Protein content of salivary glands from the pea aphid clone N116 (Acyrthosiphon pisum) (rows 1–268 of 1608)

Salivary glands were dissected from adult pea aphids of clone N116, a biotype adapted to alfalfa (Medicago sativa) that can feed on Medicago truncatula plants carrying the RAP1 resistance locus. The aphids were reared on broad bean, and many glands were pooled for each sample. Aphid salivary glands make the gelling saliva that forms the stylet sheath and the watery saliva injected into plant cells. That watery saliva carries effector proteins that can suppress or trigger plant immunity.

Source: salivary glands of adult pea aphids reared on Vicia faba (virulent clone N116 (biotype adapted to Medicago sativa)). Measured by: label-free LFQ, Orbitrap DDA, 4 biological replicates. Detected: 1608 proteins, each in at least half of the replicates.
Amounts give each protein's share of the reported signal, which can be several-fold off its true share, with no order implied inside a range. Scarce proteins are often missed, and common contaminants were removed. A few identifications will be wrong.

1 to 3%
calreticulin (ACPISUM_000191-T1); uncharacterized protein LOC100167427 precursor (ACPISUM_000420-T1); Mp1-like effector (ACPISUM_000421-T1); uncharacterized protein LOC100158873 precursor (ACPISUM_005095-T1); uncharacterized protein LOC100164214 precursor (ACPISUM_007234-T1); uncharacterized protein LOC100163734 precursor (ACPISUM_007236-T1); actin, cytoplasmic A3a (ACPISUM_010213-T1); putative sheath protein (ACPISUM_010782-T1); elongation factor 1-alpha (ACPISUM_011888-T2); protein disulfide-isomerase (ACPISUM_013484-T1); glyceraldehyde-3-phosphate dehydrogenase (ACPISUM_015833-T1); heat shock 70 kDa protein cognate 3 (ACPISUM_016007-T1); Actin, muscle (ACPISUM_029762-T1).

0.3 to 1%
peptidyl-prolyl cis-trans isomerase (ACPISUM_000013-T1); fructose-bisphosphate aldolase (ACPISUM_001168-T2); ATP synthase subunit beta, mitochondrial (ACPISUM_001408-T1); acyl-CoA-binding protein (ACPISUM_001526-T1); enolase-like isoform X2 (ACPISUM_003019-T2); V-type proton ATPase catalytic subunit A (ACPISUM_005802-T1); 40S ribosomal protein SA (ACPISUM_006281-T1); hypothetical protein (ACPISUM_006311-T1); pyruvate kinase-like isoform X3 (ACPISUM_007398-T3); fatty acid synthase-like isoform X2 (ACPISUM_007909-T1); heat shock protein 83 (ACPISUM_008030-T1); ADP,ATP carrier protein 1-like (ACPISUM_008056-T1); angiotensin-converting enzyme (ACPISUM_008374-T1); endoplasmin (ACPISUM_008449-T1); protein disulfide-isomerase A3 (ACPISUM_009548-T1); translation elongation factor 2 (ACPISUM_009578-T1); ribosomal protein LP1 (ACPISUM_010838-T1); L-xylulose reductase-like (ACPISUM_012671-T1); tubulin beta chain-like (ACPISUM_013276-T1); thioredoxin-2 (ACPISUM_013697-T1); transketolase-like protein 2 isoform X1 (ACPISUM_016355-T1); L-xylulose reductase-like (ACPISUM_016918-T1); tubulin beta-1 chain (ACPISUM_017673-T1); V-type proton ATPase subunit B (ACPISUM_017947-T1); tubulin alpha-1 chain (ACPISUM_018377-T1); glutamine synthetase 2 cytoplasmic-like (ACPISUM_018601-T2); peroxiredoxin 1 (ACPISUM_019861-T1); ATP synthase subunit alpha, mitochondrial (ACPISUM_020742-T1); heat shock 70 kDa protein cognate 4 (ACPISUM_020900-T1).
odorant-binding protein 1 (ACPISUM_021653-T1); 60S acidic ribosomal protein P2-like (ACPISUM_022897-T1); uncharacterized protein LOC100573843 precursor (ACPISUM_029815-T1); GATA zinc finger domain-containing protein 14-like (ACPISUM_029903-T1); histone H2B-like (ACPISUM_029926-T1).

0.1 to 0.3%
peptidyl-prolyl cis-trans isomerase-like (ACPISUM_000012-T1); ACPISUM_000319-T1; profilin (ACPISUM_000814-T1); isocitrate dehydrogenase (ACPISUM_000839-T2); 40S ribosomal protein S12 (ACPISUM_001156-T1); chitinase-like protein EN03 (ACPISUM_001367-T1); cofilin/actin-depolymerizing factor homolog (ACPISUM_001522-T1); 60S acidic ribosomal protein P0 (ACPISUM_001729-T1); transitional endoplasmic reticulum ATPase TER94 (ACPISUM_002186-T1); myosin light chain alkali isoform X1 (ACPISUM_002275-T1); peroxiredoxin-6-like (ACPISUM_002510-T1); prothymosin alpha-like (ACPISUM_002679-T1); pyruvate carboxylase, mitochondrial isoform X1 (ACPISUM_002910-T1); 4-aminobutyrate aminotransferase, mitochondrial (ACPISUM_003005-T1).
alpha-crystallin B chain isoform X2 (ACPISUM_003076-T1); ribonuclease UK114 (ACPISUM_003181-T1); glucose dehydrogenase (ACPISUM_003319-T1); uncharacterized protein LOC100162497 precursor (ACPISUM_003328-T1); tubulin beta-3 chain (ACPISUM_003376-T1); annexin B9-like isoform X1 (ACPISUM_003647-T2); UDP-N-acetylglucosamine--peptide N-acetylglucosaminyltransferase 110 kDa subunit isoform X1 (ACPISUM_003819-T1); endoplasmic reticulum resident protein 29 (ACPISUM_004157-T1); tropomyosin isoform X8 (ACPISUM_004450-T1); elongation factor 1-beta (ACPISUM_004573-T1); 60S ribosomal protein L18 (ACPISUM_004857-T1); 60 kDa heat shock protein, mitochondrial (ACPISUM_004882-T1); serine protease inhibitor 4, serpin-4-like isoform X4 (ACPISUM_005016-T1); serine protease inhibitor 4, serpin-4-like isoform X4 (ACPISUM_005016-T3).
40S ribosomal protein S15 (ACPISUM_005103-T1); nuclear protein 1 (ACPISUM_005393-T1); myosin heavy chain, muscle isoform X2 (ACPISUM_005450-T1); tumor protein D52 isoform X7 (ACPISUM_005465-T1); tubulin beta chain-like (ACPISUM_005491-T1); 40S ribosomal protein S21 (ACPISUM_005508-T1); calmodulin (ACPISUM_005554-T1); GDP-mannose 4,6 dehydratase (ACPISUM_005591-T1); mitochondrial-processing peptidase subunit beta (ACPISUM_005884-T1); thioredoxin reductase 1, mitochondrial isoform X2 (ACPISUM_005929-T1); ATP-citrate synthase (ACPISUM_005991-T1); translationally-controlled tumor protein homolog (ACPISUM_006283-T1); aminopeptidase N isoform X1 (ACPISUM_006298-T1); uncharacterized protein LOC100163338 (ACPISUM_006353-T1).
O-acetyl-ADP-ribose deacetylase 1-like (ACPISUM_006711-T1); 60S ribosomal protein L17 (ACPISUM_006892-T1); acid trehalase (ACPISUM_007018-T1); 14-3-3 protein zeta isoform X1 (ACPISUM_007208-T1); cytochrome c oxidase subunit 6B2 isoform X2 (ACPISUM_007570-T1); odorant-binding protein 4 (ACPISUM_007589-T1); nucleoside diphosphate kinase (ACPISUM_008027-T2); staphylococcal nuclease domain-containing protein 1 (ACPISUM_008057-T1); 60S ribosomal protein L30 (ACPISUM_008223-T1); 40S ribosomal protein S3a (ACPISUM_008351-T1); glutaredoxin-2, mitochondrial-like isoform X2 (ACPISUM_008694-T1); 60S ribosomal protein L24 (ACPISUM_008899-T1); 60S ribosomal protein L8 (ACPISUM_008989-T2); cytochrome b-c1 complex subunit 2, mitochondrial (ACPISUM_009020-T1).
probable transaldolase (ACPISUM_009196-T1); secreted Single domain von Willebrand protein (ACPISUM_009236-T1); 60S ribosomal protein L5 (ACPISUM_009506-T1); TOM1-like protein 2 isoform X1 (ACPISUM_009803-T1); 60S ribosomal protein L4 (ACPISUM_010164-T1); integral membrane protein 2C (ACPISUM_010299-T2); phosphoglycerate kinase (ACPISUM_010593-T1); peptidyl-prolyl cis-trans isomerase 5 (ACPISUM_010837-T1); troponin T isoform X3 (ACPISUM_010864-T1); phosphoglucomutase (ACPISUM_011344-T1); voltage-dependent anion-selective channel (ACPISUM_011395-T1); uncharacterized protein LOC100159063 precursor (ACPISUM_011508-T1); inositol-3-phosphate synthase (ACPISUM_011527-T1); ACPISUM_011553-T1.
ATP synthase subunit d, mitochondrial (ACPISUM_011851-T1); heterogeneous nuclear ribonucleoprotein 87F-like isoform X1 (ACPISUM_011964-T1); RNA-binding protein squid-like isoform X1 (ACPISUM_012113-T1); RNA-binding protein squid-like isoform X1 (ACPISUM_012114-T1); 6-phosphogluconate dehydrogenase, decarboxylating (ACPISUM_012206-T1); profilin (ACPISUM_012300-T1); prolyl 4-hydroxylase subunit alpha-2 (ACPISUM_012314-T1); histone H4 (ACPISUM_012891-T1); glucose dehydrogenase (ACPISUM_012998-T1); guanine nucleotide-binding protein subunit beta-like protein (ACPISUM_013065-T1); hypoxia up-regulated protein 1 (ACPISUM_013437-T1); probable citrate synthase 2, mitochondrial (ACPISUM_013895-T1); inter-alpha-trypsin inhibitor heavy chain H3-like (ACPISUM_014134-T1); glycogen phosphorylase (ACPISUM_014481-T1).
endocuticle structural glycoprotein SgAbd-4-like (ACPISUM_014649-T1); transcription factor BTF3 homolog 4 (ACPISUM_014765-T1); 60S ribosomal protein L3 (ACPISUM_014979-T1); glutamic acid-rich protein (ACPISUM_015158-T1); peroxiredoxin-5, mitochondrial (ACPISUM_015164-T1); uncharacterized protein LOC107882155 (ACPISUM_015282-T1); uncharacterized protein LOC100163848 (ACPISUM_015283-T1); nucleoplasmin-like protein ANO39 isoform X1 (ACPISUM_015304-T1); developmentally-regulated protein kinase 1 (ACPISUM_015393-T1); glucose-6-phosphate isomerase (ACPISUM_015485-T1); synaptic vesicle membrane protein VAT-1 homolog-like (ACPISUM_015738-T1); nucleobindin-2 isoform X1 (ACPISUM_016081-T1); protein disulfide-isomerase A6 homolog (ACPISUM_016237-T1); glycerol-3-phosphate dehydrogenase (ACPISUM_016277-T1).
adenylate kinase isoenzyme 1 isoform X2 (ACPISUM_016429-T1); 40S ribosomal protein S20 (ACPISUM_016544-T1); V-type proton ATPase subunit G (ACPISUM_016730-T1); 14-3-3 protein epsilon (ACPISUM_016767-T1); MICOS complex subunit mic60-like (ACPISUM_017134-T1); probable aconitate hydratase, mitochondrial (ACPISUM_017685-T2); glutathione S-transferase-like (ACPISUM_017820-T1); 40S ribosomal protein S10 (ACPISUM_018158-T1); elongation factor 1-gamma (ACPISUM_018323-T1); 60S ribosomal protein L10a (ACPISUM_019034-T1); calcium-transporting ATPase sarcoplasmic/endoplasmic reticulum type isoform X1 (ACPISUM_019180-T3); cuticle protein 16.5-like (ACPISUM_019253-T1); 40S ribosomal protein S8 (ACPISUM_019301-T1); C3 and PZP-like alpha-2-macroglobulin domain-containing protein 8 isoform X2 (ACPISUM_019397-T1).
retinal dehydrogenase 1-like (ACPISUM_019833-T1); retinal dehydrogenase 1-like (ACPISUM_019834-T1); thymosin beta isoform X1 (ACPISUM_020541-T1); UTP--glucose-1-phosphate uridylyltransferase isoform X1 (ACPISUM_021100-T1); 12 kDa FK506-binding protein (ACPISUM_021230-T1); phosphoglycerate mutase 1 (ACPISUM_021484-T1); gelsolin-like isoform X1 (ACPISUM_021770-T1); NADP-dependent malic enzyme-like (ACPISUM_022006-T1); neuromodulin (ACPISUM_022269-T1); Golgi-associated plant pathogenesis-related protein 1-like isoform X1 (ACPISUM_022291-T1); FK506-binding protein 2 (ACPISUM_022673-T1); 60S ribosomal protein L13 (ACPISUM_022738-T2); probable elongation factor 1-delta isoform X2 (ACPISUM_022745-T1); eukaryotic translation initiation factor 5A (ACPISUM_022900-T1).
activating signal cointegrator 1 complex subunit 2 homolog (ACPISUM_023196-T1); malate dehydrogenase, cytoplasmic (ACPISUM_023226-T1); malate dehydrogenase, mitochondrial (ACPISUM_023247-T1); aminopeptidase N isoform X1 (ACPISUM_023448-T1); V-type proton ATPase subunit E (ACPISUM_023517-T1); mesencephalic astrocyte-derived neurotrophic factor homolog (ACPISUM_023575-T1); superoxide dismutase (ACPISUM_023658-T1); GATA zinc finger domain-containing protein 14-like (ACPISUM_023788-T1); NADH dehydrogenase [ubiquinone] 1 alpha subcomplex subunit 8 (ACPISUM_023800-T1); angiotensin-converting enzyme (ACPISUM_024303-T1); ATP synthase-coupling factor 6, mitochondrial (ACPISUM_024451-T1); triosephosphate isomerase (ACPISUM_024454-T1); paramyosin, long form (ACPISUM_024455-T2); heterogeneous nuclear ribonucleoprotein 27C-like isoform X1 (ACPISUM_024751-T1).
uncharacterized protein LOC100160421 precursor (ACPISUM_024873-T2); probable pyruvate dehydrogenase E1 component subunit alpha, mitochondrial (ACPISUM_025189-T1); histone H2A (ACPISUM_025814-T1); 40S ribosomal protein S28 (ACPISUM_028863-T1); apolipophorin-3-like precursor (ACPISUM_029165-T1); uncharacterized protein LOC100573424 (ACPISUM_029783-T1); neurofilament heavy polypeptide-like (ACPISUM_029792-T1).

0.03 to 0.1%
AP-2 complex subunit alpha (ACPISUM_000308-T1); cathepsin B-like cysteine proteinase 3 (ACPISUM_000377-T1); UV excision repair protein RAD23 homolog B (ACPISUM_000688-T1); uncharacterized protein LOC100166545 (ACPISUM_000747-T1); bleomycin hydrolase (ACPISUM_000783-T1); cytochrome b-c1 complex subunit 7-like (ACPISUM_001301-T1); uncharacterized protein LOC100163300 precursor (ACPISUM_001467-T1); 40S ribosomal protein S16 (ACPISUM_001726-T1); 40S ribosomal protein S3 (ACPISUM_002419-T1); adenosylhomocysteinase (ACPISUM_003269-T1); uncharacterized protein LOC100160479 isoform X1 (ACPISUM_003327-T1); tropomyosin-1 isoform X1 (ACPISUM_004447-T1); ATP synthase subunit b, mitochondrial-like (ACPISUM_004559-T1); UTP--glucose-1-phosphate uridylyltransferase isoform X1 (ACPISUM_004560-T1); leukocyte elastase inhibitor-like (ACPISUM_005018-T1); endoplasmic reticulum resident protein 44 (ACPISUM_005384-T1); 60S ribosomal protein L19 (ACPISUM_005984-T1); hexokinase type 2-like isoform X1 (ACPISUM_006461-T1); phenoloxidase 2-like (ACPISUM_006594-T1); electron transfer flavoprotein subunit alpha, mitochondrial (ACPISUM_007294-T1); 40S ribosomal protein S25 (ACPISUM_007471-T1); translocon-associated protein subunit delta (ACPISUM_007741-T1); leucine-rich repeat-containing protein 59 (ACPISUM_007768-T1); uncharacterized protein LOC100159805 isoform X2 (ACPISUM_008272-T1).
aldehyde dehydrogenase, mitochondrial (ACPISUM_008590-T1); uncharacterized protein LOC100162547 precursor (ACPISUM_008675-T1); omega-amidase NIT2-like (ACPISUM_008729-T1); putative odorant-binding protein A10 (ACPISUM_009015-T1); aminopeptidase N isoform X1 (ACPISUM_009259-T1); S-methyl-5-thioadenosine phosphorylase (ACPISUM_009861-T1); adenylyl cyclase-associated protein 1 (ACPISUM_010571-T1); endocuticle structural glycoprotein SgAbd-4-like (ACPISUM_010588-T1); small ubiquitin-related modifier 3 (ACPISUM_011907-T1); short/branched chain specific acyl-CoA dehydrogenase, mitochondrial (ACPISUM_011965-T1); V-type proton ATPase subunit d (ACPISUM_012923-T1); cathepsin B-like cysteine proteinase 3 (ACPISUM_013012-T1); clathrin heavy chain (ACPISUM_013144-T1); polyadenylate-binding protein 4-like (ACPISUM_014795-T1); ACPISUM_014845-T1; 60S ribosomal protein L27 (ACPISUM_014862-T1); glycogen [starch] synthase (ACPISUM_015818-T1); pyruvate dehydrogenase E1 component subunit beta, mitochondrial (ACPISUM_016006-T1); nucleoside diphosphate kinase (ACPISUM_016798-T2); probable medium-chain specific acyl-CoA dehydrogenase, mitochondrial (ACPISUM_017853-T1); arginine kinase (ACPISUM_018314-T1); ATP synthase subunit gamma, mitochondrial (ACPISUM_019053-T1); prolyl 4-hydroxylase subunit alpha-2-like isoform X1 (ACPISUM_019188-T1); probable isocitrate dehydrogenase (ACPISUM_019615-T1).
acetyl-CoA acetyltransferase, cytosolic (ACPISUM_019646-T1); 40S ribosomal protein S11 (ACPISUM_020550-T2); glycine cleavage system H protein, mitochondrial (ACPISUM_021007-T1); probable signal peptidase complex subunit 2 (ACPISUM_021013-T1); glutamate dehydrogenase, mitochondrial (ACPISUM_021056-T1); flocculation protein FLO11 (ACPISUM_021093-T1); protein D3-like isoform X1 (ACPISUM_021224-T1); 40S ribosomal protein S18 (ACPISUM_021252-T1); probable cyclin-dependent serine/threonine-protein kinase DDB_G0292550 (ACPISUM_021380-T2); larval cuticle protein 2 (ACPISUM_021587-T1); 60S ribosomal protein L23 (ACPISUM_021963-T1); basement membrane-specific heparan sulfate proteoglycan core protein isoform X1 (ACPISUM_021964-T1); GILT-like protein 1 (ACPISUM_022054-T1); inorganic pyrophosphatase (ACPISUM_022083-T1); Prostaglandin E synthase 3 (ACPISUM_022389-T1); 40S ribosomal protein S2 (ACPISUM_022489-T1); 10 kDa heat shock protein, mitochondrial (ACPISUM_022623-T1); stromal cell-derived factor 2 (ACPISUM_022640-T1); uncharacterized protein LOC100162290 precursor (ACPISUM_022866-T1); myb-like protein X isoform X2 (ACPISUM_023218-T1); V-type proton ATPase subunit H (ACPISUM_023712-T1); angiotensin-converting enzyme-like (ACPISUM_024301-T1); uncharacterized protein LOC100159087 precursor (ACPISUM_024729-T1); histone H3 type 2 (ACPISUM_028873-T1).
60S ribosomal protein L10 (ACPISUM_029585-T1); dihydrolipoyl dehydrogenase, mitochondrial (ACPISUM_029660-T1).

Secreted proteins rank near the top, including several uncharacterized precursors, a putative sheath protein and an Mp1-like effector. ER folding chaperones such as protein disulfide-isomerase, calreticulin and endoplasmin are also prominent, as expected for a gland devoted to secretion. Muscle actin probably comes in part from muscle tissue attached to the dissected glands. Values are each protein's share of the total protein signal in the sample, not absolute amounts.